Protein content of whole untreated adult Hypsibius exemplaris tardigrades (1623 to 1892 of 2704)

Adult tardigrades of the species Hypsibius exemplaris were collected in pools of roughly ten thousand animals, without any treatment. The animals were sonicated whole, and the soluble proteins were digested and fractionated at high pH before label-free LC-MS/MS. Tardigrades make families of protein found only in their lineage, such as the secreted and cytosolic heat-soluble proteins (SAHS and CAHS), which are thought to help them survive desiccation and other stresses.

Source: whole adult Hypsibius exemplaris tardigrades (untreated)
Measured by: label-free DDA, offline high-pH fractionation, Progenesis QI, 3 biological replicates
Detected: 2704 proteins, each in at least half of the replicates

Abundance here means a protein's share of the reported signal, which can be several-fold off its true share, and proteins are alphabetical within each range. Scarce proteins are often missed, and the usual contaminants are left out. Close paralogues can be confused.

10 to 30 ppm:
{"gene": "BV898_00049", "protein": "Collagen IV NC1 domain-containing protein"}
{"gene": "BV898_00152", "protein": "Serine protease inhibitor Kazal-type 9"}
{"gene": "BV898_00168", "protein": "Putative UPF0587 protein C1orf123-like protein"}
{"gene": "BV898_00172", "protein": "Histidine decarboxylase"}
{"gene": "BV898_00217", "protein": "Putative Failed axon connections-like protein"}
{"gene": "BV898_00311", "protein": "SUEL-type lectin domain-containing protein"}
{"gene": "BV898_00563", "protein": "Membrane metallo-endopeptidase-like 1"}
{"gene": "BV898_00656", "protein": "Lethal(2) giant larvae protein-like protein 1"}
{"gene": "BV898_00702", "protein": "2-hydroxyacyl-CoA lyase 2"}
{"gene": "BV898_00705", "protein": "GTPase-activating protein and VPS9 domain-containing protein 1"}
{"gene": "BV898_00714", "protein": "Putative Mycophenolic acid acyl-glucuronide esterase, mitochondrial"}
{"gene": "BV898_00753", "protein": "Beta-mannosidase"}
{"gene": "BV898_00796", "protein": "Putative Double-strand-break repair protein rad21-like protein"}
{"gene": "BV898_00940", "protein": "Putative dCTP pyrophosphatase 1"}
{"gene": "BV898_01056", "protein": "GPI transamidase component PIG-S"}
{"gene": "BV898_01074", "protein": "Putative Glutathione S-transferase theta-1"}
{"gene": "BV898_01088", "protein": "Putative Ribosome-recycling factor, mitochondrial"}
{"gene": "BV898_01096", "protein": "Dipeptidyl peptidase 3"}
{"gene": "BV898_01149", "protein": "Ig-like domain-containing protein"}
{"gene": "BV898_01239", "protein": "Corticotropin-releasing factor-binding protein"}
{"gene": "BV898_01332", "protein": "Basement membrane proteoglycan"}
{"gene": "BV898_01347", "protein": "Ankyrin repeat and KH domain-containing protein 1"}
{"gene": "BV898_01501", "protein": "Peptidyl-prolyl cis-trans isomerase"}
{"gene": "BV898_01505", "protein": "Beta-galactosidase"}
{"gene": "BV898_01537", "protein": "BAI1-associated protein 3"}
{"gene": "BV898_01541", "protein": "Alanine--glyoxylate aminotransferase 2-like"}
{"gene": "BV898_01657", "protein": "Pancreatic triacylglycerol lipase"}
{"gene": "BV898_01665", "protein": "PALP domain-containing protein"}
{"gene": "BV898_01687", "protein": "Secreted protein"}
{"gene": "BV898_01719", "protein": "NADH dehydrogenase [ubiquinone] 1 alpha subcomplex subunit 2"}
{"gene": "BV898_01810", "protein": "Superoxide dismutase"}
{"gene": "BV898_01831", "protein": "Coproporphyrinogen oxidase"}
{"gene": "BV898_01848", "protein": "Transporter"}
{"gene": "BV898_01875", "protein": "Integrase_H2C2 domain-containing protein"}
{"gene": "BV898_01903", "protein": "Mitochondrial Rho GTPase"}
{"gene": "BV898_01979", "protein": "Cullin-3"}
{"gene": "BV898_01987", "protein": "Putative Uroporphyrinogen decarboxylase"}
{"gene": "BV898_01999", "protein": "RICIN domain-containing protein"}
{"gene": "BV898_02033", "protein": "NADH dehydrogenase [ubiquinone] 1 alpha subcomplex subunit 7"}
{"gene": "BV898_02187", "protein": "Guanine nucleotide-binding protein-like 3-like protein"}
{"gene": "BV898_02278", "protein": "Striatin"}
{"gene": "BV898_02336", "protein": "Nitrilase and fragile histidine triad fusion protein NitFhit"}
{"gene": "BV898_02373", "protein": "Protein phosphatase 1 regulatory subunit 37"}
{"gene": "BV898_02404", "protein": "Lipocln_cytosolic_FA-bd_dom domain-containing protein"}
{"gene": "BV898_02415", "protein": "Putative MAM and LDL-receptor class A domain-containing protein 1"}
{"gene": "BV898_02433", "protein": "Epidermal growth factor receptor kinase substrate 8-like protein 2"}
{"gene": "BV898_02439", "protein": "Transportin-1"}
{"gene": "BV898_02501", "protein": "Cullin-1"}
{"gene": "BV898_02703", "protein": "39S ribosomal protein L38, mitochondrial"}
{"gene": "BV898_02715", "protein": "UPF0160 protein MYG1, mitochondrial"}
{"gene": "BV898_02732", "protein": "Putative Myosin-2 essential light chain"}
{"gene": "BV898_02813", "protein": "Macrophage mannose receptor 1"}
{"gene": "BV898_02893", "protein": "Putative Pancreatic triacylglycerol lipase"}
{"gene": "BV898_03000", "protein": "PBPe domain-containing protein"}
{"gene": "BV898_03217", "protein": "Putative Transmembrane protease serine 6"}
{"gene": "BV898_03224", "protein": "HYR domain-containing protein"}
{"gene": "BV898_03234", "protein": "Synembryn-A"}
{"gene": "BV898_03238", "protein": "DBH-like monooxygenase protein 1-like protein"}
{"gene": "BV898_03279", "protein": "Maleylacetoacetate isomerase"}
{"gene": "BV898_03296", "protein": "ZP domain-containing protein"}
{"gene": "BV898_03311", "protein": "Lysosomal Pro-X carboxypeptidase"}
{"gene": "BV898_03344", "protein": "Putative Nuclear transcription factor Y subunit gamma"}
{"gene": "BV898_03447", "protein": "CSN12-like protein"}
{"gene": "BV898_03491", "protein": "DUF2807 domain-containing protein"}
{"gene": "BV898_03539", "protein": "KRE9 domain-containing protein"}
{"gene": "BV898_03543", "protein": "Macrophage colony-stimulating factor 1 receptor 2"}
{"gene": "BV898_03629", "protein": "Small nuclear ribonucleoprotein E"}
{"gene": "BV898_03785", "protein": "Protein lap4"}
{"gene": "BV898_03820", "protein": "Retinol dehydrogenase 10-B"}
{"gene": "BV898_03910", "protein": "MICOS complex subunit MIC10"}
{"gene": "BV898_03936", "protein": "Guanine nucleotide-binding protein G(Q) subunit alpha"}
{"gene": "BV898_03966", "protein": "Putative COMM domain-containing protein 4"}
{"gene": "BV898_04040", "protein": "SAP domain-containing protein"}
{"gene": "BV898_04060", "protein": "Glutathione synthetase"}
{"gene": "BV898_04074", "protein": "Germane domain-containing protein"}
{"gene": "BV898_04184", "protein": "Secreted protein"}
{"gene": "BV898_04247", "protein": "Carboxypeptidase"}
{"gene": "BV898_04287", "protein": "Isobutyryl-CoA dehydrogenase, mitochondrial"}
{"gene": "BV898_04293", "protein": "Carnitine O-palmitoyltransferase 2, mitochondrial"}
{"gene": "BV898_04299", "protein": "Nuclear pore complex protein Nup85"}
{"gene": "BV898_04305", "protein": "Proteasome activator complex subunit 4"}
{"gene": "BV898_04342", "protein": "Nuclear cap-binding protein subunit 2"}
{"gene": "BV898_04365", "protein": "Peptidase M12A domain-containing protein"}
{"gene": "BV898_04491", "protein": "Choline/ethanolaminephosphotransferase 1"}
{"gene": "BV898_04547", "protein": "Ectonucleoside triphosphate diphosphohydrolase 1"}
{"gene": "BV898_04607", "protein": "Stress response protein NST1-like"}
{"gene": "BV898_04623", "protein": "Putative 39S ribosomal protein L3, mitochondrial"}
{"gene": "BV898_04630", "protein": "KRR-R motif-containing protein 1"}
{"gene": "BV898_04641", "protein": "Transmembrane protein"}
{"gene": "BV898_04647", "protein": "Phosphoethanolamine N-methyltransferase 1"}
{"gene": "BV898_04664", "protein": "Coatomer subunit zeta"}
{"gene": "BV898_04671", "protein": "Diphosphomevalonate decarboxylase"}
{"gene": "BV898_04709", "protein": "L-fucose kinase"}
{"gene": "BV898_04749", "protein": "Protein unc-45 homolog B"}
{"gene": "BV898_04949", "protein": "Epoxide hydrolase"}
{"gene": "BV898_04965", "protein": "Ras-related protein Rab-5B"}
{"gene": "BV898_05016", "protein": "Fe2OG dioxygenase domain-containing protein"}
{"gene": "BV898_05106", "protein": "Spermine oxidase"}
{"gene": "BV898_05260", "protein": "DnaJ-like protein subfamily C member 3"}
{"gene": "BV898_05324", "protein": "Nose resistant to fluoxetine protein 6"}
{"gene": "BV898_05341", "protein": "E3 UFM1-protein ligase 1 homolog"}
{"gene": "BV898_05432", "protein": "Putative 78 kDa glucose-regulated protein"}
{"gene": "BV898_05507", "protein": "N-acetyltransferase domain-containing protein"}
{"gene": "BV898_05556", "protein": "Ras-like protein 1"}
{"gene": "BV898_05633", "protein": "G-protein-signaling modulator 1"}
{"gene": "BV898_05653", "protein": "Ig-like domain-containing protein"}
{"gene": "BV898_05721", "protein": "Putative Aminoacyl tRNA synthase complex-interacting multifunctional protein 2"}
{"gene": "BV898_05722", "protein": "PITH domain-containing protein 1"}
{"gene": "BV898_05774", "protein": "Deoxyribose-phosphate aldolase"}
{"gene": "BV898_05858", "protein": "Purple acid phosphatase"}
{"gene": "BV898_05896", "protein": "Dynein light intermediate chain"}
{"gene": "BV898_06091", "protein": "Synaptosomal-associated protein"}
{"gene": "BV898_06153", "protein": "Alpha-glucosidase"}
{"gene": "BV898_06272", "protein": "HEAT repeat-containing protein 1"}
{"gene": "BV898_06332", "protein": "Arylsulfatase J"}
{"gene": "BV898_06376", "protein": "Ubiquitin conjugation factor E4 A"}
{"gene": "BV898_06391", "protein": "HTH CENPB-type domain-containing protein"}
{"gene": "BV898_06393", "protein": "5'-AMP-activated protein kinase catalytic subunit alpha-2"}
{"gene": "BV898_06402", "protein": "Nuclear pore complex protein"}
{"gene": "BV898_06478", "protein": "Putative Testicular acid phosphatase-like protein"}
{"gene": "BV898_06609", "protein": "Signal peptidase complex subunit 3"}
{"gene": "BV898_06624", "protein": "Transcriptional enhancer factor TEF-1"}
{"gene": "BV898_06661", "protein": "DDE-1 domain-containing protein"}
{"gene": "BV898_06674", "protein": "Kinesin-like protein"}
{"gene": "BV898_06692", "protein": "Lipase maturation factor"}
{"gene": "BV898_06789", "protein": "Protein kinase C and casein kinase II substrate protein 3"}
{"gene": "BV898_06796", "protein": "Putative Skp1-related protein"}
{"gene": "BV898_06835", "protein": "39S ribosomal protein L19, mitochondrial"}
{"gene": "BV898_06849", "protein": "Intersectin-2"}
{"gene": "BV898_06959", "protein": "Bifunctional coenzyme A synthase"}
{"gene": "BV898_07003", "protein": "Putative UPF0676 protein C1494.01"}
{"gene": "BV898_07011", "protein": "Proliferating cell nuclear antigen"}
{"gene": "BV898_07014", "protein": "Putative Transcription factor E3"}
{"gene": "BV898_07061", "protein": "Putative Dehydrogenase/reductase SDR family member 11"}
{"gene": "BV898_07080", "protein": "Major facilitator superfamily domain-containing protein 6"}
{"gene": "BV898_07128", "protein": "Adenylosuccinate lyase"}
{"gene": "BV898_07130", "protein": "Secreted protein"}
{"gene": "BV898_07196", "protein": "Solute carrier family 2, facilitated glucose transporter member 1"}
{"gene": "BV898_07201", "protein": "Sequestosome-1"}
{"gene": "BV898_07227", "protein": "Putative Calcium/calmodulin-dependent protein kinase type II subunit beta"}
{"gene": "BV898_07292", "protein": "RNA-binding (RRM/RBD/RNP motifs) family protein"}
{"gene": "BV898_07314", "protein": "L-galactose dehydrogenase"}
{"gene": "BV898_07379", "protein": "Secreted protein"}
{"gene": "BV898_07444", "protein": "Putative Nucleolar transcription factor 1"}
{"gene": "BV898_07449", "protein": "Phosphorylase b kinase regulatory subunit"}
{"gene": "BV898_07452", "protein": "C-Jun-amino-terminal kinase-interacting protein 3"}
{"gene": "BV898_07476", "protein": "Translation initiation factor IF-2, mitochondrial"}
{"gene": "BV898_07578", "protein": "Glycine-rich cell wall structural protein 1"}
{"gene": "BV898_07583", "protein": "Host cell factor 1"}
{"gene": "BV898_07603", "protein": "Calcium-activated potassium channel subunit alpha-1"}
{"gene": "BV898_07628", "protein": "Epsin-2"}
{"gene": "BV898_07635", "protein": "Otopetrin-2"}
{"gene": "BV898_07676", "protein": "Tyrosine decarboxylase"}
{"gene": "BV898_07680", "protein": "Kinesin light chain"}
{"gene": "BV898_07710", "protein": "Sterol-4-alpha-carboxylate 3-dehydrogenase, decarboxylating"}
{"gene": "BV898_07825", "protein": "S4 RNA-binding domain-containing protein"}
{"gene": "BV898_07841", "protein": "Carboxypeptidase"}
{"gene": "BV898_07894", "protein": "HYR domain-containing protein"}
{"gene": "BV898_07899", "protein": "Protocadherin Fat 4"}
{"gene": "BV898_08092", "protein": "WD repeat-containing protein 61"}
{"gene": "BV898_08147", "protein": "WD repeat-containing protein mio"}
{"gene": "BV898_08191", "protein": "Chitin-binding type-2 domain-containing protein"}
{"gene": "BV898_08310", "protein": "Platelet-activating factor acetylhydrolase IB subunit beta"}
{"gene": "BV898_08315", "protein": "Hydroxymethylbilane hydrolyase [cyclizing]"}
{"gene": "BV898_08320", "protein": "Protein disulfide-isomerase A5"}
{"gene": "BV898_08327", "protein": "Putative Insulin-like growth factor-binding protein complex acid labile subunit"}
{"gene": "BV898_08411", "protein": "2-methoxy-6-polyprenyl-1,4-benzoquinol methylase, mitochondrial"}
{"gene": "BV898_08436", "protein": "Putative UBX domain-containing protein 1"}
{"gene": "BV898_08445", "protein": "Transmembrane protein 120-like protein"}
{"gene": "BV898_08454", "protein": "Homeobox protein cut-like 1"}
{"gene": "BV898_08462", "protein": "Putative Pyrazinamidase/nicotinamidase"}
{"gene": "BV898_08479", "protein": "DBH-like monooxygenase protein 1"}
{"gene": "BV898_08480", "protein": "Deoxyhypusine synthase"}
{"gene": "BV898_08548", "protein": "Hva1_TUDOR domain-containing protein"}
{"gene": "BV898_08683", "protein": "Nuclear pore protein"}
{"gene": "BV898_08758", "protein": "Spaetzle domain-containing protein"}
{"gene": "BV898_08760", "protein": "Putative Calmodulin-5/6/7/8"}
{"gene": "BV898_08837", "protein": "Sphingosine-1-phosphate lyase"}
{"gene": "BV898_08872", "protein": "Sarcosine oxidasee (formaldehyde-forming)"}
{"gene": "BV898_08879", "protein": "Shugoshin_C domain-containing protein"}
{"gene": "BV898_08987", "protein": "Phosphatidylinositol 5-phosphate 4-kinase type-2 alpha"}
{"gene": "BV898_09031", "protein": "C-type lectin domain-containing protein"}
{"gene": "BV898_09059", "protein": "COP9 signalosome complex subunit 5"}
{"gene": "BV898_09157", "protein": "Putative CDK5RAP3-like protein"}
{"gene": "BV898_09188", "protein": "DDRGK domain-containing protein 1"}
{"gene": "BV898_09364", "protein": "Squamous cell carcinoma antigen recognized by T-cells 3"}
{"gene": "BV898_09457", "protein": "Protein disulfide-isomerase A4"}
{"gene": "BV898_09479", "protein": "Inositol hexakisphosphate and diphosphoinositol-pentakisphosphate kinase"}
{"gene": "BV898_09500", "protein": "DNA topoisomerase"}
{"gene": "BV898_09517", "protein": "Alkylglycerol monooxygenase"}
{"gene": "BV898_09570", "protein": "Beta-hexosaminidase"}
{"gene": "BV898_09576", "protein": "Fatty-acid amide hydrolase 2"}
{"gene": "BV898_09599", "protein": "Ribosome assembly factor mrt4"}
{"gene": "BV898_09655", "protein": "Alpha-centractin"}
{"gene": "BV898_09665", "protein": "Pescadillo homolog"}
{"gene": "BV898_09683", "protein": "Ribosome production factor 2 homolog"}
{"gene": "BV898_09687", "protein": "Phosphoethanolamine N-methyltransferase 1"}
{"gene": "BV898_09709", "protein": "Chitin-binding type-2 domain-containing protein"}
{"gene": "BV898_09752", "protein": "LSM14 domain-containing protein"}
{"gene": "BV898_09795", "protein": "L-sorbosone dehydrogenase"}
{"gene": "BV898_09831", "protein": "Density-regulated protein"}
{"gene": "BV898_09883", "protein": "Ribosome biogenesis protein BRX1 homolog"}
{"gene": "BV898_09940", "protein": "Putative Carbonyl reductase"}
{"gene": "BV898_10041", "protein": "UDP-glucuronosyltransferase"}
{"gene": "BV898_10074", "protein": "Serine/threonine-protein phosphatase 2A activator"}
{"gene": "BV898_10116", "protein": "Protein sleepless"}
{"gene": "BV898_10184", "protein": "Leucine carboxyl methyltransferase 1"}
{"gene": "BV898_10229", "protein": "Transmembrane protein 245"}
{"gene": "BV898_10262", "protein": "Secreted protein"}
{"gene": "BV898_10346", "protein": "RDD domain-containing protein"}
{"gene": "BV898_10379", "protein": "Band 7 protein"}
{"gene": "BV898_10408", "protein": "Glycylpeptide N-tetradecanoyltransferase"}
{"gene": "BV898_10424", "protein": "Ribulose-phosphate 3-epimerase"}
{"gene": "BV898_10429", "protein": "GTP cyclohydrolase 1"}
{"gene": "BV898_10431", "protein": "Putative 39S ribosomal protein L37, mitochondrial"}
{"gene": "BV898_10472", "protein": "Choline O-acetyltransferase"}
{"gene": "BV898_10532", "protein": "Fibroin heavy chain"}
{"gene": "BV898_10544", "protein": "Cleavage and polyadenylation specificity factor subunit 5"}
{"gene": "BV898_10663", "protein": "Protein kinase C"}
{"gene": "BV898_10733", "protein": "L-threonine ammonia-lyase"}
{"gene": "BV898_10877", "protein": "Glycine-rich cell wall structural protein 1"}
{"gene": "BV898_10945", "protein": "Putative Sulfotransferase 1C4"}
{"gene": "BV898_10976", "protein": "Phosphatidylinositide phosphatase SAC1"}
{"gene": "BV898_11187", "protein": "Very-long-chain 3-oxoacyl-CoA reductase"}
{"gene": "BV898_11274", "protein": "Ubiquitin-like modifier-activating enzyme ATG7"}
{"gene": "BV898_11288", "protein": "Phosphatidate phosphatase LPIN3"}
{"gene": "BV898_11351", "protein": "Putative Single-stranded DNA-binding protein, mitochondrial"}
{"gene": "BV898_11413", "protein": "Phosphomevalonate kinase"}
{"gene": "BV898_11466", "protein": "Peroxiredoxin-4"}
{"gene": "BV898_11795", "protein": "Uncharacterized protein"}
{"gene": "BV898_11891", "protein": "Putative Transmembrane emp24 domain-containing protein 1"}
{"gene": "BV898_11983", "protein": "N-acetyltransferase domain-containing protein"}
{"gene": "BV898_11992", "protein": "ZP domain-containing protein"}
{"gene": "BV898_12053", "protein": "ZP domain-containing protein"}
{"gene": "BV898_12077", "protein": "Mitochondrial-processing peptidase subunit alpha"}
{"gene": "BV898_12231", "protein": "Uncharacterized protein"}
{"gene": "BV898_12266", "protein": "Aldo-keto reductase family 1 member C23-like protein"}
{"gene": "BV898_12267", "protein": "Palmitoyl-protein hydrolase"}
{"gene": "BV898_12314", "protein": "Putative Sequestosome-1"}
{"gene": "BV898_12337", "protein": "Putative Ran GTPase-activating protein 1"}
{"gene": "BV898_12339", "protein": "E3 ubiquitin-protein ligase HUWE1"}
{"gene": "BV898_12376", "protein": "Ascorbate ferrireductase (transmembrane)"}
{"gene": "BV898_12549", "protein": "SURF6 domain-containing protein"}
{"gene": "BV898_12582", "protein": "SH3 domain-containing protein"}
{"gene": "BV898_12674", "protein": "Amidophosphoribosyltransferase"}
{"gene": "BV898_12734", "protein": "Basement membrane-specific heparan sulfate proteoglycan core protein-like"}
{"gene": "BV898_12744", "protein": "RNA-binding protein Nova-1"}
{"gene": "BV898_12806", "protein": "4a-hydroxytetrahydrobiopterin dehydratase"}
{"gene": "BV898_12826", "protein": "Protein quiver"}
{"gene": "BV898_13050", "protein": "Dehydrogenase/reductase SDR family member 11"}
{"gene": "BV898_13148", "protein": "Low-temperature-induced 65 kDa protein"}
{"gene": "BV898_13271", "protein": "Dipeptidyl peptidase 4"}
{"gene": "BV898_13415", "protein": "Putative RNA polymerase-associated protein LEO1"}
{"gene": "BV898_13446", "protein": "NADH dehydrogenase [ubiquinone] 1 beta subcomplex subunit 4"}
{"gene": "BV898_13528", "protein": "Putative S-crystallin SL11"}
{"gene": "BV898_13545", "protein": "Late embryogenesis abundant protein"}
{"gene": "BV898_13554", "protein": "Putative Iron-sulfur cluster assembly 2-like protein, mitochondrial"}
{"gene": "BV898_13777", "protein": "Sodium/potassium/calcium exchanger 4"}
{"gene": "BV898_13796", "protein": "Poly(U)-binding-splicing factor half pint"}
{"gene": "BV898_13806", "protein": "Tryptophan--tRNA ligase"}
{"gene": "BV898_13963", "protein": "Phosphate transporter"}
{"gene": "BV898_14097", "protein": "Putative ATP synthase subunit f, mitochondrial"}
{"gene": "BV898_14146", "protein": "DUF362 domain-containing protein"}
{"gene": "BV898_14161", "protein": "Origin recognition complex subunit 1"}
{"gene": "BV898_14182", "protein": "5'-AMP-activated protein kinase subunit beta-1"}
{"gene": "BV898_14186", "protein": "ATP-binding cassette sub-family F member 2"}
{"gene": "BV898_14269", "protein": "Signal peptidase complex subunit 2"}
{"gene": "BV898_14289", "protein": "Glutaminyl-peptide cyclotransferase"}
{"gene": "BV898_14304", "protein": "Calcium-transporting ATPase"}
{"gene": "LSM3", "protein": "U6 snRNA-associated Sm-like protein LSm3"}